**Pyrocatechol**

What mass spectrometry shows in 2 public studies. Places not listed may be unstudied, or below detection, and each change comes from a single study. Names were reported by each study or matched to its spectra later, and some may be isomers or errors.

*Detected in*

blood plasma (Homo sapiens): 1 study
liver (Mus musculus): 1 study

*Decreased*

liver of adult mice with AAV-mediated hepatocyte Cox10 deletion or floxed controls | Cox10 knockout vs Cox10 floxed control | 2.3-fold (n=5)